## Tumor necrosis factor alpha-induced protein 8-like protein 3 (Tnfaip8l3) in Mus musculus

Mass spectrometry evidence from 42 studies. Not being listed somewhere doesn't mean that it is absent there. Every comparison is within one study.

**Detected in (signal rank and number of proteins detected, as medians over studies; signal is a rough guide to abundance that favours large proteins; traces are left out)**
primary neurons: #2900 of 9200 (1 study)
hippocampal CA pyramidal cell layer: #2000 of 3800 (1 study)
hippocampus: #2500 of 5300 (23 studies, middle half 1800 to 3200)
dentate gyrus granule cell layer: #2300 of 3700 (1 study)
hypothalamus: #3100 of 6300 (3 studies, 2500 to 3500)
nucleus accumbens: #3000 of 5400 (1 study)
brain: #3400 of 6300 (6 studies, 730 to 5600)
cortex: #3500 of 6700 (1 study)
striatum: #3400 of 6100 (2 studies, 2900 to 3900)
cerebral cortex: #4500 of 7200 (3 studies, 1300 to 5800)
spinal cord macrophages: #5100 of 8400 (1 study)
thalamus: #5600 of 8800 (1 study)

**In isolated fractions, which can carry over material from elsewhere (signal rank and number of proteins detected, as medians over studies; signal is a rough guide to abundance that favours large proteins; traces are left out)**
gonadal white adipocytes, culture medium: #260 of 6900 (1 study)
hippocampus, cytosol: #1500 of 7800 (1 study)

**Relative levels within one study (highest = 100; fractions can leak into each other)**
hippocampus 100, cerebral cortex 12
septum 100, hippocampus 93, olfactory bulb 35, frontal cortex 32, down to tectum 13

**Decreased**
medium from Atg7 knockout adipocytes vs medium from wild type adipocytes, both on high-fat diet, in medium conditioned for 24 h by gonadal white adipose tissue adipocytes from high-fat-diet-fed mice: 6.3× (n=4)
wild-type Citrobacter rodentium infection vs uninfected, in intestinal epithelial cells isolated from the colon of mice: 2.4× (n=2)

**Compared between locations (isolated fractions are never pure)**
cerebellum vs frontal cortex, in Mus musculus: 8.9× lower (n=8)
hippocampus vs cerebral cortex, in Mus musculus: 3.7× higher (n=16)